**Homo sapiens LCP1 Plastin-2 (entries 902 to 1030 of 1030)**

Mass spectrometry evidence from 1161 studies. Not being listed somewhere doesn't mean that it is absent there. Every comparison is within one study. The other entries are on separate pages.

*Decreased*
serum-free substitute vs fetal bovine serum at seeding, 3 weeks culture — 3D spheroids of primary human hepatocytes — 3.9-fold (n=4)
miR-940 overexpression vs control pre-miR transfection — human HT-1080 fibrosarcoma cells — 1.9-fold (n=4)
RSL3 vs vehicle (DMSO) — human HT-1080 fibrosarcoma cells — 1.3-fold (n=3)
Inflachromene (5 days) vs untreated — proliferative early-passage human IMR90 lung fibroblasts — 4.6-fold (n=3)
day 1 vs day 0 of neuronal differentiation — H9 human embryonic stem cells differentiating into induced neurons by NGN2 induction — 1.5-fold (n=2)
day 2 vs day 0 of neuronal differentiation — H9 human embryonic stem cells differentiating into induced neurons by NGN2 induction — 2.2-fold (n=2)
day 4 vs day 0 of neuronal differentiation — H9 human embryonic stem cells differentiating into induced neurons by NGN2 induction — 4.3-fold (n=2)
day 6 vs day 0 of neuronal differentiation — H9 human embryonic stem cells differentiating into induced neurons by NGN2 induction — 8.6-fold (n=2); this study has 3 more such comparisons
day 7 of neuronal induction vs undifferentiated iPSCs — human iPSC-derived cells carrying doxycycline-inducible NGN2, cultured feeder-free — quantified only in iPSC (n=3)
day 14 of neuronal induction vs undifferentiated iPSCs — human iPSC-derived cells carrying doxycycline-inducible NGN2, cultured feeder-free — quantified only in iPSC (n=3)
day 60 vs day 5 of maturation, wild type — human iPSC-derived cardiomyocytes — 5.5-fold (n=3)
day 60 vs day 5 of maturation, cTnC D65A mutant — human iPSC-derived cardiomyocytes — 20-fold (n=3)
day 3 of neuronal differentiation vs undifferentiated iPSCs — human KOLF2.1J iPSCs differentiated into neurons in culture — 3.5-fold (n=5)
day 10 of neuronal differentiation vs undifferentiated iPSCs — human KOLF2.1J iPSCs differentiated into neurons in culture — 6.3-fold (n=5)
day 14 of neuronal differentiation vs undifferentiated iPSCs — human KOLF2.1J iPSCs differentiated into neurons in culture — 11-fold (n=5)
day 21 of neuronal differentiation vs undifferentiated iPSCs — human KOLF2.1J iPSCs differentiated into neurons in culture — quantified only in day 0 (n=5)
day 28 of neuronal differentiation vs undifferentiated iPSCs — human KOLF2.1J iPSCs differentiated into neurons in culture — quantified only in day 0 (n=5)
day 3 vs day 0 of doxycycline-induced NGN3 differentiation — human NGN3-inducible iPSC-derived neurons (NGN3m line) differentiated in culture — 3.1-fold (n=3)
day 5 vs day 0 of doxycycline-induced NGN3 differentiation — human NGN3-inducible iPSC-derived neurons (NGN3m line) differentiated in culture — quantified only in Day 0 (n=3)
day 5 vs day 3 of doxycycline-induced NGN3 differentiation — human NGN3-inducible iPSC-derived neurons (NGN3m line) differentiated in culture — quantified only in Day 3 (n=3)
day 4 of differentiation vs day 0 iPSCs — human Ff-I01 iPSCs differentiated into hepatocyte-like cells in 2D culture — 1.6-fold (n=2)
day 7 of differentiation vs day 0 iPSCs — human Ff-I01 iPSCs differentiated into hepatocyte-like cells in 2D culture — 3-fold (n=3)
day 9 of differentiation vs day 0 iPSCs — human Ff-I01 iPSCs differentiated into hepatocyte-like cells in 2D culture — 2-fold (n=3)
chronic BRAF-inhibitor resistant vs parental, both DMSO-treated — human K029A melanoma cells — 7.4-fold (n=3)
imatinib-resistant ImR vs parental K562, both drug-free — human K562 chronic myeloid leukemia cells and their imatinib-resistant derivative ImR — 1.7-fold (n=4)
co-culture with neural progenitor cells vs spheroids alone — human MCF-7 breast cancer cells FACS-sorted from 3D spheroids — 1.8-fold (n=4)
long-term estrogen deprivation vs parental regular medium — human MCF7 breast cancer cells — 2-fold (n=3)
late-stage vs early-stage model — bioprinted 3D vascularized placenta barrier tissue models made from primary human trophoblasts and stroma cells — 2.8-fold (n=3)
castration-resistant LNCaP-AI vs hormone-naive LNCaP tumours — orthotopic tumours from human LNCaP prostate cancer cells grown in the prostate of male nude mice — 5-fold (n=3)
Sjögren's disease vs healthy controls — saliva of adult women — 2.6-fold (n=19)
MPP8 knockout vs non-targeting control — human SK-N-BE2 neuroblastoma cells expressing Cas9 — 1.8-fold (n=3)
leiomyosarcoma vs undifferentiated pleomorphic sarcoma — formalin-fixed paraffin-embedded soft tissue sarcoma tumours from patients — 3.2-fold (n=10)
synovial sarcoma vs undifferentiated pleomorphic sarcoma — formalin-fixed paraffin-embedded soft tissue sarcoma tumours from patients — 6.5-fold (n=8)
MZ1-resistant vs parental — human SUM159 breast cancer cells — 8.1-fold (n=4)
chronic vs acute stimulation at day 6 — in vitro stimulated primary human T cells — 1.6-fold (n=3)
U266 EVs vs MM.1s EVs — extracellular vesicles from human U266 multiple myeloma cells vs extracellular vesicles from human MM.1s multiple myeloma cells — 2.2-fold (n=3)
TBXT-inhibiting DARPin D4 vs control DARPin E3_5, both with non-targeting sgRNA — human UM-Chor1 chordoma cells expressing Cas9 — 1.9-fold (n=3)
TBXT-inhibiting DARPin D4 vs control DARPin E3_5, both with IGFBP3 knockout — human UM-Chor1 chordoma cells expressing Cas9 — 1.6-fold (n=3)
osteoblastic vs osteolytic prostate cancer bone metastasis — decalcified lumbar vertebral cancellous bone from human cadavers — 1.8-fold (n=14)

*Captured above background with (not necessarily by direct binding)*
BirA*-FLAG-HDLBP induced (doxycycline) vs uninduced, both with biotin — streptavidin pull-downs of biotinylated proteins from human HEK293 Flp-In T-REx cells carrying BirA*-FLAG-HDLBP — quantified only in HDLBP BioID (n=2)
APEX-ABCC4 vs knockout cells without APEX construct, DMSO-treated — streptavidin pull-downs of APEX-ABCC4 proximity labeling in ABCC4-knockout HEK293 cells — quantified only in ABCC4 DMSO (n=2)
APEX2-SEC12 vs APEX2 alone, in TECPR2 mutant cells — human 293T cells expressing APEX2 alone or APEX2-tagged ER exit site components — 3.3-fold (n=4)
APEX2-SEC13 vs APEX2 alone, in TECPR2 mutant cells — human 293T cells expressing APEX2 alone or APEX2-tagged ER exit site components — 3.7-fold (n=4)
APEX2-SEC16A vs APEX2 alone, in TECPR2 mutant cells — human 293T cells expressing APEX2 alone or APEX2-tagged ER exit site components — 3.4-fold (n=4)
APEX2-SEC23B vs APEX2 alone, in TECPR2 mutant cells — human 293T cells expressing APEX2 alone or APEX2-tagged ER exit site components — 2.6-fold (n=4); this study has 3 more such comparisons
WEL028 (1 µM, 48 h) probe pull-down vs DMSO vehicle, FES S700C knock-in — WEL028 probe streptavidin pull-downs from human HL-60 cells differentiated towards macrophages with PMA (16 nM, 48 h) — 3.4-fold (n=3)
probe OXS008450 (5 uM) pull-down vs DMSO vehicle — photo-affinity probe pull-downs from human HL-60 cells — 2.2-fold (n=3)
Kv1.3-TurboID fusion pull-down vs non-TurboID control pull-down — streptavidin pull-downs of biotinylated proteins from human Jurkat T cells — 17-fold (n=3)
APEX2-FLAG-cortactin vs APEX2-FLAG alone, both with PP2 — streptavidin pull-downs of biotin-phenol labelled proteins from human MDA-MB-231 SRC Y530F cells expressing doxycycline-induced APEX2 fusions — 2-fold (n=3)
APEX2-CCNF biotinylation with biotin-phenol vs without biotin-phenol — streptavidin pull-downs from human SH-SY5Y cells stably expressing myc-APEX2-CCNF — 3.6-fold (n=3)
anti-phospho-STAT3 (Y705) pull-down vs IgG control pull-down, scrambled siRNA — pull-downs from human primary CD4+ T cells differentiated in culture into Th17 cells — quantified only in Scrambled pSTAT3 (n=4)

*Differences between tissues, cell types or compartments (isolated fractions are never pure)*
embryonal carcinoma cells vs foreskin fibroblasts — Homo sapiens — quantified only in EC cells (n=3)
primary adipocytes vs stromal vascular fraction — Homo sapiens — 62-fold lower (n=7)
anion exchange early peak vs protein extract — guanidine-HCl extracts of thoracic aortic aneurysm tissue from patients — 7.6-fold higher (n=3)
anion exchange late peak vs early peak — guanidine-HCl extracts of thoracic aortic aneurysm tissue from patients — 4.1-fold lower (n=3)
heparin cation exchange peak vs protein extract — guanidine-HCl extracts of thoracic aortic aneurysm tissue from patients — 12-fold lower (n=4)
EV-rich SEC fraction vs bulk protein SEC fraction — Homo sapiens ascites — 4.1-fold higher (n=12)
immune-enriched vs tumor-enriched cellular neighborhood — archival FFPE triple-negative breast cancer tissue, laser-microdissected cellular neighborhoods — 12-fold higher (n=4)
nucleus vs cytosol, resting cells — Homo sapiens CD4+ T cells — 5.8-fold lower (n=3)
membrane/organelle fraction vs cytosol, resting cells — Homo sapiens CD4+ T cells — 3.8-fold lower (n=3)
CD8+ T cells vs B cells — Homo sapiens — 1.5-fold higher (n=4)
isolated cerebral vessels vs bulk cortical tissue — cortical brain tissue of healthy adult humans — 2.1-fold lower (n=4)
nucleus vs cytoplasm in mock-infected cells — Homo sapiens cultured cells — 11-fold lower (n=4)
dermal interstitial fluid vs blood plasma — Homo sapiens — 10-fold higher (n=5)
exomeres vs extracellular vesicle pellet, 2D culture — conditioned medium of human DiFi colorectal cancer cells — 2.2-fold higher (n=3)
supermeres vs extracellular vesicle pellet, 2D culture — conditioned medium of human DiFi colorectal cancer cells — 4.5-fold higher (n=3)
supermeres vs extracellular vesicle pellet, 3D culture — conditioned medium of human DiFi colorectal cancer cells — 2.7-fold higher (n=3)
FOXJ1-positive vs FOXJ1-negative epithelium — laser-microdissected epithelial cells from human fallopian tube lesions and high-grade serous carcinoma — 2.1-fold lower (n=25)
fibroblasts vs embryonic stem cells — Homo sapiens — 5.9-fold lower (n=3)
fibroblastic foci vs IPF alveoli — laser-capture microdissected formalin-fixed lung tissue from humans — 1.5-fold lower (n=12)
fibroblasts vs iPSCs — Homo sapiens — 8.3-fold lower (n=3)
tumor cell regions vs cancer-associated fibroblast regions — Homo sapiens — 2-fold lower (n=3)
nuclear fraction vs cytoplasmic fraction — Homo sapiens HEK293F cells — 4.6-fold lower (n=4)
HepG2 cells vs PH5CH hepatocytes — Homo sapiens — 1.6-fold lower (n=3)
HT-29 cells vs iPSCs — Homo sapiens — 1.6-fold lower (n=3)
low-density vs normal-density neutrophils, both from G-CSF-treated donors — Homo sapiens — 2.4-fold lower (n=6)
blood vessels vs alveoli — laser-microdissected formalin-fixed paraffin-embedded lung sections from people with idiopathic pulmonary fibrosis — 2.9-fold lower (n=3)
MCF-7 vs HEK293 cells — Homo sapiens — 3.9-fold lower (n=3)
MoVes vs small EVs — extracellular vesicles from human MDA-MB-231 breast cancer cells — 2-fold higher (n=3)
ductal organoids vs exocrine tissue — Homo sapiens — quantified only in Exocrine tissue (n=2)
stroma vs tumor epithelium — Homo sapiens — 3.6-fold higher (n=15)
red blood cells vs dermal interstitial fluid — Homo sapiens — 13-fold lower (n=5)
RKO cells vs iPSCs — Homo sapiens — 6.6-fold higher (n=3)
RS4;11 B-ALL cells vs EBV B lymphoblastoid cells — Homo sapiens cell surface — 2.4-fold lower (n=3)
SCC-25 cells vs HSC-6 cells — Homo sapiens — 2-fold higher (n=3)
skull vs vertebra — Homo sapiens — 1.5-fold lower (n=15)
small membrane-bound remnants vs cell lysate — human SW480 colorectal cancer cells — 2-fold lower (n=3)
small extracellular vesicles vs cell lysate — human SW620 colorectal cancer cells — 4.6-fold higher (n=3)
large extracellular vesicles vs cell lysate — human SW620 colorectal cancer cells — 9.6-fold higher (n=3)
small membrane-bound remnants vs cell lysate — human SW620 colorectal cancer cells — 3.2-fold higher (n=3)
synovial fluid vs blood plasma — Homo sapiens — 5.3-fold higher (n=9)
whole adipose tissue vs stromal vascular fraction — Homo sapiens — 6.2-fold lower (n=7)

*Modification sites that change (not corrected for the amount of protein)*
K444 GlyGly(K) remnant of ubiquitin and ISG15 conjugation (P13796): ISG15 knockdown vs control — lipid droplets isolated from oleic acid-treated, Mycobacterium tuberculosis-infected human THP-1 macrophages — quantified only in Control (n=3)
K88 acetylation (P13796): KANSL2 knockout vs wild type — human JJN3 multiple myeloma cells — 1.6-fold higher (n=4)
S243 phosphorylation (P13796): 10% serum (10 min) vs untreated — human HaCaT cells — 20-fold higher (n=4)
S257 phosphorylation (P13796): activation for 15 min vs unstimulated — human Jurkat T cells — 2.2-fold higher (n=3)
S257 phosphorylation (P13796): activation for 18 h vs unstimulated — human Jurkat T cells — 2.9-fold higher (n=3)
S5 phosphorylation (P13796): hypoxia and glucose deprivation vs normoxia and glucose-replete — human 5637 bladder cancer cells — 3.1-fold lower (n=3)
S5 phosphorylation (P13796): 30 min anti-IgM stimulation vs unstimulated, both with DMSO solvent — human BL-2 Burkitt lymphoma cells — 1.4-fold higher (n=2)
S5 phosphorylation (P13796): ARS-1620 (24 h) vs DMSO — human NCI-H358 lung cancer cells grown in 3D ultra-low adherence culture — 13-fold lower (n=3)
S5 phosphorylation (P13796): clustered ephrin-A1-Fc (20 min) vs Fc control — human PC-3 prostate cancer cells, serum-starved overnight — 2.4-fold lower (n=4)
S5 phosphorylation (P13796): SCF (8 min) vs untreated — human skin-derived mast cells cultured from skin — 35-fold higher (n=3)
S5 phosphorylation (P13796): SCF (30 min) vs untreated — human skin-derived mast cells cultured from skin — 48-fold higher (n=3)
S5 phosphorylation (P13796): SCF (8 min) vs untreated — human skin-derived mast cells cultured from foreskin tissue — 35-fold higher (n=3)
S5 phosphorylation (P13796): SCF (30 min) vs untreated — human skin-derived mast cells cultured from foreskin tissue — 48-fold higher (n=3)
S5 phosphorylation (P13796): additional 10% serum (10 min) vs untreated — human SU-DHL-4 cells — 2.5-fold higher (n=4)
S5 phosphorylation (P13796): lipid-tethered Siglec-9 glycopolypeptide vs vehicle, both with LPS for 5 min — CMAS knockout THP-1 macrophages stimulated with LPS — 1.7-fold higher (n=3)
S7 phosphorylation (P13796): 30 min anti-IgM stimulation vs unstimulated, both with DMSO solvent — human BL-2 Burkitt lymphoma cells — 2.2-fold higher (n=2)
S7 phosphorylation (P13796): MRTX1257 (24 h) vs DMSO — human NCI-H358 lung cancer cells — 1.9-fold lower (n=4)
S7 phosphorylation (P13796): SCF (30 min) vs untreated — human skin-derived mast cells cultured from skin — 5.4-fold lower (n=3)
S7 phosphorylation (P13796): SCF (30 min) vs untreated — human skin-derived mast cells cultured from foreskin tissue — 5.3-fold lower (n=3)
S7 phosphorylation (P13796): lipid-tethered Siglec-9 glycopolypeptide vs vehicle, both with LPS for 5 min — CMAS knockout THP-1 macrophages stimulated with LPS — 2.1-fold higher (n=3)
Y124 phosphorylation (P13796): imatinib-resistant ImR vs parental K562, both drug-free — human K562 chronic myeloid leukemia cells and their imatinib-resistant derivative ImR — 2.9-fold lower (n=4)
Y124 phosphotyrosine (P13796): pirtobrutinib vs DMSO in wild-type BTK cells — human TMD8 lymphoma cells expressing BTK — 2.2-fold higher (n=2)
Y124 phosphotyrosine (P13796): pirtobrutinib vs DMSO in BTK L528W cells — human TMD8 lymphoma cells expressing BTK — 1.5-fold higher (n=3)
Y276 phosphorylation (P13796): 30 min anti-IgM stimulation vs unstimulated, both with DMSO solvent — human BL-2 Burkitt lymphoma cells — 1.5-fold higher (n=2)
Y276 tyrosine phosphorylation (P13796): CSK inhibitor (120 min) vs DMSO — human DOHH2 B-cell lymphoma cells — 2-fold higher (n=3)
Y276 tyrosine phosphorylation (P13796): CSK inhibitor (120 min) vs DMSO — human HBL1 B-cell lymphoma cells — 2.4-fold higher (n=3)
Y276 phosphotyrosine (P13796): pirtobrutinib vs DMSO in wild-type BTK cells — human TMD8 lymphoma cells expressing BTK — 1.9-fold higher (n=2)
Y276 tyrosine phosphorylation (P13796): CSK inhibitor (120 min) vs DMSO — human TMD8 B-cell lymphoma cells — 2.1-fold higher (n=3)
Y28 tyrosine phosphorylation (P13796): CSK inhibitor (15 min) vs DMSO — human TMD8 B-cell lymphoma cells — 3-fold higher (n=3)
Y300 phosphorylation (P13796): 30 min anti-IgM stimulation vs unstimulated, both with DMSO solvent — human BL-2 Burkitt lymphoma cells — 1.7-fold higher (n=2)
Y300 tyrosine phosphorylation (P13796): CSK inhibitor (15 min) vs DMSO — human DOHH2 B-cell lymphoma cells — 2.3-fold higher (n=3)
Y374 tyrosine phosphorylation (P13796): CSK inhibitor (120 min) vs DMSO — human DOHH2 B-cell lymphoma cells — 1.6-fold higher (n=3)
Y417 tyrosine phosphorylation (P13796): CSK inhibitor (120 min) vs DMSO — human DOHH2 B-cell lymphoma cells — 1.6-fold higher (n=3)
Y48 phosphorylation (P13796): 30 min anti-IgM stimulation vs unstimulated, both with DMSO solvent — human BL-2 Burkitt lymphoma cells — 1.6-fold higher (n=2)
Y48 phosphotyrosine (P13796): pirtobrutinib vs DMSO in wild-type BTK cells — human TMD8 lymphoma cells expressing BTK — 1.9-fold higher (n=2)
Y48 phosphotyrosine (P13796): pirtobrutinib vs DMSO in BTK L528W cells — human TMD8 lymphoma cells expressing BTK — 1.6-fold higher (n=3)
Y598 tyrosine phosphorylation (P13796): 3-IB-PP1 (15 min) vs DMSO — human TMD8 B-cell lymphoma cells expressing analog-sensitive CSK-T266G — 1.7-fold lower (n=2)